PA5333 (DUF4870 domain-containing protein) in Pseudomonas aeruginosa [Q9HTM4]

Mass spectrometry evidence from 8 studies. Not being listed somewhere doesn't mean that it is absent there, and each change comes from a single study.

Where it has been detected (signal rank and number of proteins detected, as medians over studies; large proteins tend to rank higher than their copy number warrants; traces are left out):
• cultured cells (Pseudomonas aeruginosa with Pseudomonas phage phiKZ) — no. 670 of 2700 (1 study)
• cultured cells (Pseudomonas aeruginosa with Pseudomonas phage WCHPA-P1) — no. 880 of 3400 (1 study)
• cultured cells — no. 1800 of 3400 (5 studies, 1000 to 2600)

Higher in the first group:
• carbenicillin (4 h) vs untreated 4 h control [Pseudomonas aeruginosa clinical isolate LESB58 grown in cation-adjusted Mueller-Hinton broth]: 3.1-fold (n=4)

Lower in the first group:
• oxaborole-resistant mutant 5 vs wild type [Pseudomonas aeruginosa cultured in LB medium to early stationary phase]: 2-fold (n=4)
• oxaborole-resistant mutant 7 vs wild type [Pseudomonas aeruginosa cultured in LB medium to early stationary phase]: 2-fold (n=4)
• oxaborole-resistant mutant 10 vs wild type [Pseudomonas aeruginosa cultured in LB medium to early stationary phase]: 2.6-fold (n=4)
• oxaborole-resistant mutant 11 vs wild type [Pseudomonas aeruginosa cultured in LB medium to early stationary phase]: 2.8-fold (n=4)